== Bos taurus A0A6B9SEE4 (Ig lamda chain variable region) ==

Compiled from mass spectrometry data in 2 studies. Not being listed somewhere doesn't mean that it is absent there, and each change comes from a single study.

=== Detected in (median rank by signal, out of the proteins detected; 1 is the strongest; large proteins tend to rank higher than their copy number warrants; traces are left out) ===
* blood plasma: #160 of 260 (1 study)

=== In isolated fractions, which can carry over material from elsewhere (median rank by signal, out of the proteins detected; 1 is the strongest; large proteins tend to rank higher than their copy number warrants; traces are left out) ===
* ovarian medulla, decellularized extracellular matrix: #560 of 2200 (1 study)

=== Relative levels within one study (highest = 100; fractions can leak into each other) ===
* ovarian medulla decellularized extracellular matrix 100, endometrium decellularized extracellular matrix 72, ovarian cortex decellularized extracellular matrix 53, oviduct decellularized extracellular matrix 38